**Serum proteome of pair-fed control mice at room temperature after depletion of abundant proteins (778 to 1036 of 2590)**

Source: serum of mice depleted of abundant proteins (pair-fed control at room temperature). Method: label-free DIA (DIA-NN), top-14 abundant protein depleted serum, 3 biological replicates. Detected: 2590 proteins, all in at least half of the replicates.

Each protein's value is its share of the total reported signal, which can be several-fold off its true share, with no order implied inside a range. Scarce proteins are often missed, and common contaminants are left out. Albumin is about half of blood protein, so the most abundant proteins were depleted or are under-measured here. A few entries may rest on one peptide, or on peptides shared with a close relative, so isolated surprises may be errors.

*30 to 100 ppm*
Very long-chain specific acyl-CoA dehydrogenase, mitochondrial (Acadvl); Alpha-centractin (Actr1a); ADAM DEC1 (Adamdec1); A disintegrin and metalloproteinase with thrombospondin motifs 13 (Adamts13); Alpha-adducin (Add1); Protein argonaute-3 (Ago3/Ago2/Ago1); Aldose reductase-related protein 2 (Akr1b8); Apolipoprotein F (Apof); Actin-related protein 2/3 complex subunit 1A (Arpc1a); Actin-related protein 2/3 complex subunit 1B (Arpc1b); Actin-related protein 2/3 complex subunit 3 (Arpc3); Betaine--homocysteine S-methyltransferase 1 (Bhmt); Calpain-2 catalytic subunit (Capn2); Coiled-coil domain-containing protein 93 (Ccdc93); CCN family member 2 (Ccn2).
T-complex protein 1 subunit epsilon (Cct5); UMP-CMP kinase (Cmpk1); Cytosolic non-specific dipeptidase (Cndp2); Bifunctional coenzyme A synthase (Coasy); Cochlin (Coch); Collagen alpha-2(XI) chain (Col11a2); Cysteine-rich protein 2 (Crip2); Cold shock domain-containing protein E1 (Csde1); Cysteine and glycine-rich protein 2 (Csrp2); Cullin-2 (Cul2); Cullin-3 (Cul3); Cullin-4B (Cul4b/Cul4a); Cytochrome P450 4A14 (Cyp4a14); CYFIP-related Rac1 interactor B (Cyrib/Cyria); Dynactin subunit 4 (Dctn4).
Beta-defensin 19 (Defb19); Dihydrofolate reductase (Dhfr); DnaJ homolog subfamily C member 2 (Dnajc2); DnaJ homolog subfamily C member 3 (Dnajc3); E3 ubiquitin-protein ligase DTX3L (Dtx3l); Epidermal growth factor receptor (Egfr); Eukaryotic translation initiation factor 3 subunit A (Eif3a); Autotaxin (Enpp2); S-formylglutathione hydrolase (Esd); Exocyst complex component 1 (Exoc1); Fermitin family homolog 2 (Fermt2); Fibroleukin (Fgl2); Protein flightless-1 homolog (Flii); Formimidoyltransferase-cyclodeaminase (Ftcd); RNA-binding protein FUS (Fus).
Stalled ribosome sensor GCN1 (Gcn1); Golgi apparatus protein 1 (Glg1); GMP reductase 2 (Gmpr2); Guanine nucleotide-binding protein-like 1 (Gnl1); Glycerol-3-phosphate dehydrogenase 1-like protein (Gpd1l); G-protein coupled receptor 179 (Gpr179); G protein-coupled receptor kinase 3 (Grk3/Grk2); Eukaryotic peptide chain release factor GTP-binding subunit ERF3A (Gspt1); Hemoglobin subunit beta-2 (Hbb-b2); Transcription factor HIVEP2 (Hivep2); Neuron-specific calcium-binding protein hippocalcin (Hpca/Hpcal1); E3 ubiquitin-protein ligase HUWE1 (Huwe1); Lysine--tRNA ligase (Kars1); Keratin, type I cytoskeletal 19 (Krt19); Kynureninase (Kynu).
LIM and SH3 domain protein 1 (Lasp1); L-lactate dehydrogenase B chain (Ldhb); Leukotriene A-4 hydrolase (Lta4h); Lumican (Lum); Dual specificity mitogen-activated protein kinase kinase 3 (Map2k3); MOB kinase activator 1B (Mob1b/Mob1a); MOB kinase activator 3C (Mob3c); Myosin-11 (Myh11); Myosin-6 (Myh6/Myh7); Myosin-8 (Myh8); Myelin transcription factor 1 (Myt1); Nck-associated protein 1 (Nckap1); Neurogenic locus notch homolog protein 3 (Notch3); Nuclear pore complex protein Nup155 (Nup155); ADP-ribose glycohydrolase OARD1 (Oard1).
2'-5'-oligoadenylate synthase 1A (Oas1a); Osteoclast-stimulating factor 1 (Ostf1); Programmed cell death protein 4 (Pdcd4); Platelet-derived growth factor receptor-like protein (Pdgfrl); Peroxisomal biogenesis factor 19 (Pex19); Phosphoglucomutase-1 (Pgm1); phospholipase A2 inhibitor and Ly6/PLAUR domain-containing protein (Pinlyp); Serum paraoxonase/lactonase 3 (Pon3); Amidophosphoribosyltransferase (Ppat); Major prion protein (Prnp); 26S proteasome regulatory subunit 6A (Psmc3); 26S proteasome non-ATPase regulatory subunit 4 (Psmd4); 26S proteasome non-ATPase regulatory subunit 7 (Psmd7); Proteasome activator complex subunit 2 (Psme2); Pleiotrophin (Ptn).
Glycogen phosphorylase, liver form (Pygl); Glutamine--tRNA ligase (Qars1); Ras-related protein Rab-13 (Rab13); Ras-related protein Rab-21 (Rab21); Ras-related protein Rab-22A (Rab22a/Rab31); Rap1 GTPase-GDP dissociation stimulator 1 (Rap1gds1); E3 ubiquitin-protein ligase RNF19B (Rnf19b/Rnf19a); Large ribosomal subunit protein uL16-like (Rpl10l/Rpl10); Large ribosomal subunit protein uL13 (Rpl13a); Large ribosomal subunit protein uL14 (Rpl23); Large ribosomal subunit protein uL24 (Rpl26); Large ribosomal subunit protein eL36 (Rpl36); Small ribosomal subunit protein uS17 (Rps11); Small ribosomal subunit protein eS24 (Rps24); RNA-splicing ligase RtcB homolog (Rtcb).
Rotatin (Rttn); Actin-histidine N-methyltransferase (Setd3); Secreted frizzled-related sequence protein 4 (Sfrp4); Endophilin-A2 (Sh3gl1/Sh3gl2); SWI/SNF-related matrix-associated actin-dependent regulator of chromatin subfamily A-like protein 1 (Smarcal1); Sorting nexin-9 (Snx9); Spondin-1 (Spon1); Signal recognition particle subunit SRP54 (Srp54); Serine/arginine-rich splicing factor 3 (Srsf3); Transaldolase (Taldo1); Transcobalamin-2 (Tcn2); Transforming growth factor-beta-induced protein ig-h3 (Tgfbi); Thrombospondin-2 (Thbs2); Transcription intermediary factor 1-beta (Trim28); Ubiquitin-conjugating enzyme E2 variant 1 (Ube2v1/Ube2v2).
Ubiquitin recognition factor in ER-associated degradation protein 1 (Ufd1); UPF0235 protein C15orf40 homolog (UPF0235); Ubiquitin carboxyl-terminal hydrolase 14 (Usp14); Ubiquitin carboxyl-terminal hydrolase 9X (Usp9x); Transitional endoplasmic reticulum ATPase (Vcp); Vitrin (Vit); Intermembrane lipid transfer protein VPS13C (Vps13c); Vacuolar protein sorting-associated protein 35 (Vps35); Protein Wnt-5a (Wnt5a).

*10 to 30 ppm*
Long-chain-fatty-acid--CoA ligase 4 (Acsl4); N-acyl-aromatic-L-amino acid amidohydrolase (carboxylate-forming) (Acy3); Fructose-bisphosphate aldolase A (Aldoa); Ankyrin-1 (Ank1); Arf-GAP with Rho-GAP domain, ANK repeat and PH domain-containing protein 1 (Arap1); ADP-ribosylation factor-like protein 1 (Arl1); Beta-arrestin-2 (Arrb2); Arginyl-tRNA--protein transferase 1 (Ate1).
Bifunctional purine biosynthesis protein ATIC (Atic); Biglycan (Bgn); BPI fold-containing family A member 1 (Bpifa1); Vomeromodulin (Bpifb9a); Transcription factor BTF3 homolog 4 (Btf3l4); Chromobox protein homolog 3 (Cbx3); Coiled-coil domain-containing protein 43 (Ccdc43); T-complex protein 1 subunit zeta-2 (Cct6b).
CD99 antigen (Cd99); Complement factor D (Cfd); Charged multivesicular body protein 1a (Chmp1a); Charged multivesicular body protein 3 (Chmp3); Chloride intracellular channel protein 1 (Clic1); N-acylneuraminate cytidylyltransferase (Cmas); Collagen alpha-1(XVI) chain (Col16a1); Catenin alpha-1 (Ctnna1/Ctnna2).
CTP synthase 1 (Ctps1/Ctps2); Cathepsin D (Ctsd); Cullin-1 (Cul1); Cullin-5 (Cul5); Disheveled-associated activator of morphogenesis 1 (Daam1); Decorin (Dcn); ATP-dependent RNA helicase DDX1 (Ddx1); Alpha-defensin 20 (Defa20).
Alpha-defensin 5 (Defa5); Ethylmalonyl-CoA decarboxylase (Echdc1); Selenocysteine-specific elongation factor (Eefsec); Peroxisomal bifunctional enzyme (Ehhadh); Eukaryotic translation initiation factor 3 subunit E (Eif3e); Eukaryotic translation initiation factor 3 subunit H (Eif3h); Eukaryotic translation initiation factor 3 subunit L (Eif3l); Eukaryotic initiation factor 4A-II (Eif4a2).
Epidermal growth factor receptor kinase substrate 8-like protein 2 (Eps8l2); Exocyst complex component 4 (Exoc4); Exostosin-1 (Ext1); Coagulation factor VIII (F8); Fibulin-1 (Fbln1); Vascular endothelial growth factor receptor 1 (Flt1); Galactokinase (Galk1); Polypeptide N-acetylgalactosaminyltransferase 2 (Galnt2).
GTPase-activating protein and VPS9 domain-containing protein 1 (Gapvd1); Glycine--tRNA ligase (Gars1); Guanylate-binding protein 2 (Gbp2); Interferon-gamma-inducible GTPase 10 (Gm12250); G protein-coupled receptor kinase 6 (Grk6); Heat shock 70 kDa protein 13 (Hspa13); Ig gamma-1 chain C region secreted form (Ighg1); Importin-7 (Ipo7).
Integrin alpha-V (Itgav); Protein jagged-1 (Jag1); Kinesin heavy chain isoform 5A (Kif5a/Kif5b); Laminin subunit gamma-1 (Lamc1); Beta-1,3-N-acetylglucosaminyltransferase lunatic fringe (Lfng); Galectin-3-binding protein (Lgals3bp); Leukemia inhibitory factor receptor (Lifr); Lactoperoxidase (Lpo).
Lysozyme g-like protein 1 (Lyg1); Dual specificity mitogen-activated protein kinase kinase 6 (Map2k6); Midkine (Mdk); Protein MTSS 1 (Mtss1); Major urinary protein 6 (Mup6/Mup11/Mup1/…); Myosin-14 (Myh14); N-alpha-acetyltransferase 10 (Naa10/Naa11); N-alpha-acetyltransferase 50 (Naa50).
Protein NipSnap homolog 2 (Nipsnap2); NmrA-like family domain-containing protein 1 (Nmral1); Deubiquitinase OTUD6B (Otud6b); Phosphofurin acidic cluster sorting protein 1 (Pacs1); Protein kinase C and casein kinase II substrate protein 3 (Pacsin3); Platelet-activating factor acetylhydrolase IB subunit alpha2 (Pafah1b2); Bifunctional phosphoribosylaminoimidazole carboxylase/phosphoribosylaminoimidazole succinocarboxamide synthetase (Paics); Bifunctional 3'-phosphoadenosine 5'-phosphosulfate synthase 2 (Papss2).
Paired box protein Pax-2 (Pax2); Phosphoenolpyruvate carboxykinase, cytosolic [GTP] (Pck1); Protein-L-isoaspartate O-methyltransferase domain-containing protein 1 (Pcmtd1); Programmed cell death 6-interacting protein (Pdcd6ip); Protein disulfide-isomerase A4 (Pdia4); Polymeric immunoglobulin receptor (Pigr); Phospholipase A-2-activating protein (Plaa); Phospholipase A and acyltransferase 3 (Plaat3).
1-phosphatidylinositol 4,5-bisphosphate phosphodiesterase beta-3 (Plcb3); Peptidyl-prolyl cis-trans isomerase-like 4 (Ppil4); cAMP-dependent protein kinase catalytic subunit beta (Prkacb); 5'-AMP-activated protein kinase subunit gamma-1 (Prkag1); 26S proteasome regulatory subunit 6B (Psmc4); Tyrosine-protein phosphatase non-receptor type 11 (Ptpn11); Protein RCC2 (Rcc2); Regenerating islet-derived protein 3-gamma (Reg3g).
Regenerating islet-derived protein 4 (Reg4); Resistin-like gamma (Retnlg); Rho-related GTP-binding protein RhoC (Rhoc); Large ribosomal subunit protein eL13 (Rpl13); Large ribosomal subunit protein eL27 (Rpl27); Large ribosomal subunit protein eL30 (Rpl30); Large ribosomal subunit protein eL34 (Rpl34); Small ribosomal subunit protein uS8 (Rps15a).
RWD domain-containing protein 4 (Rwdd4); Small COPII coat GTPase SAR1A (Sar1a); Septin-11 (Septin11); Septin-8 (Septin8); Mothers against decapentaplegic homolog 2 (Smad2/Smad3/Smad9); Stromal membrane-associated protein 1 (Smap1); Small nuclear ribonucleoprotein E (Snrpe); Osteopontin (Spp1).
Serine/arginine-rich splicing factor 4 (Srsf4); Signal transducer and activator of transcription 1 (Stat1); Serine/threonine-protein kinase 24 (Stk24); Transcription elongation factor SPT5 (Supt5h); Tubulin-specific chaperone D (Tbcd); Tissue factor pathway inhibitor 2 (Tfpi2); Traf2 and NCK-interacting protein kinase (Tnik); Transportin-1 (Tnpo1/Tnpo2).
Mitochondrial import receptor subunit TOM34 (Tomm34); Torsin-1B (Tor1b); Tropomyosin alpha-3 chain (Tpm3); Trafficking protein particle complex subunit 11 (Trappc11); Tubulin beta-2A chain (Tubb2a/Tubb2b); Thioredoxin (Txn); Protein VAC14 homolog (Vac14); Vasorin (Vasn).
Zinc finger CCCH-type antiviral protein 1 (Zc3hav1); Zinc finger protein 330 (Znf330).